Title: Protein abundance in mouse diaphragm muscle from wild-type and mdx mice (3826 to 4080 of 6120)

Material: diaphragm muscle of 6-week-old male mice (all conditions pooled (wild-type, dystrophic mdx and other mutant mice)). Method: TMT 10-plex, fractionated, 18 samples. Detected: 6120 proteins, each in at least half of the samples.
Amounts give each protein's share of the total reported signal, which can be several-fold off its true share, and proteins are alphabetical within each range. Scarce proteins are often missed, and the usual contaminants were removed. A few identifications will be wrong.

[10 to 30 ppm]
- Abat
- Abcg2
- Acot11
- Aga
- Agt
- Ahsa2
- Aif1l
- Anapc4
- Ankib1
- Ankrd44
- Aox1
- Arfgef1
- Arid1a
- Atp9b
- Bola1
- Borcs8
- Capn6
- Casp3
- Ccdc134
- Cd74
- Cdc123
- Cdk5rap2
- Cdk6
- Cdkn2aip
- Cebpz
- Cep68
- Chd8
- Chtop
- Cic
- Cnnm3
- Cnot8
- Cnst
- Col4a2
- Coq8b
- Cpb2
- Creg1
- Cryl1
- Cstf2
- Cstf3
- Ctdp1
- Ctps2
- Cyp51a1
- Dad1
- Dcun1d1
- Ddhd2
- Ddx18
- Dennd10
- Dhfr
- Dip2b
- Dnmt3a
- Dnttip2
- Dop1b
- Dpf2
- Dph5
- Dpp8
- Drap1
- Dtymk
- Eif4ebp1
- Eif6
- Emc4
- Endod1
- Engase
- Epn1
- Eppk1
- Eri3
- Exog
- Exosc9
- Fam120c
- Fam234a
- Fam50a
- Fbxo6
- Fbxw8
- Fgf1
- Fmnl2
- Fmr1
- Fntb
- Fry
- Fyttd1
- Gak
- Gba1
- Gdpd1
- Gga3
- Gipc1
- Gng2
- Gnl1
- Gosr1
- Gpihbp1
- Gpx8
- Grb10
- Gsk3a
- H2ax
- H3c2
- Habp2
- Hat1
- Helb
- Hfe
- Hpdl
- Ipo13
- Irf5
- Irgq
- Itga2b
- Itm2a
- Itpr3
- Itprid2
- Jagn1
- Jmy
- Jpt1
- Kcnj11
- Kcnj2/Kcnj14
- Lamtor5
- Lrrc17
- Ltbp2
- Lyrm1
- Mad2l1
- Maged1
- Man1a1
- Map4k5
- Mcm2
- Mdc1
- Me2
- Mier1
- Mindy1
- Mlf1
- Mlst8
- Mov10
- Mrpl17
- Mrpl27
- Mrpl43
- Mrpl55
- Mrps12
- Mrps17
- Msh2
- Msto1
- Mtch1
- Mtnd1
- Mto1
- Mtrf1l
- Naaa
- Ncbp2
- Nck2
- Nde1
- Ndrg1
- Nob1
- Npr2
- Ntmt1
- Nubpl
- Nudt19
- Nudt4
- Nup42
- Nup50
- Ogfod1
- Ogfod3
- Ostf1
- Otud7b
- Pabpn1
- Pacs2
- Pals1
- Patl1
- Pde4a
- Pde4d
- Peak1
- Pf4
- Pik3c2a
- Pik3ca
- Pla2g4a
- Plek
- Plpp3
- Pnpla7
- Pold1
- Polr2g
- Ppfibp2
- Ppp1r37
- Ppp4r1
- Prmt9
- Prpf40b
- Psmb9
- Ptcd2
- Ptk7
- Pttg1ip
- Pum1
- Pus10
- Pwwp3b
- Q8C3W1 – Uncharacterized protein C1orf198 homolog
- Ranbp9
- Rbbp6
- Rbm42
- Rbmx
- Retreg1
- Ring1
- Ripor1
- Rnf2
- Rnf31
- Rpa3
- Rpia
- Rpl22l1
- Rtl1
- Scfd2
- Sdf2
- Sec14l1
- Sh2d4a
- Sh3bgrl3
- Sh3pxd2b
- Sike1
- Sirt3
- Slc25a10
- Smad4
- Smarcc1
- Smndc1
- Smoc2
- Smpdl3a
- Spg21
- Sppl2a
- Stard10
- Stau2
- Stk25
- Stx5
- Stx7
- Sulf1
- Sympk
- Synrg
- Tango6
- Tbc1d1
- Tbc1d8b
- Tdrkh
- Tes
- Thnsl1
- Thoc5
- Timm17b
- Timm29
- Tnfaip2
- Tpp1
- Tprg1l
- Trappc13
- Trmt2a
- Trp53i11
- Tsc22d1
- Tstd3
- Tubg1/Tubg2
- Ube4a
- Ubl7
- Ubp1
- Uprt
- Uqcc4
- Use1
- Usp16
- Vamp7
- Vps37a
- Vps39
- Vps52
- Zbtb7a
- Zer1
- Zfyve16
- Zhx2
- Znf207
- Znf830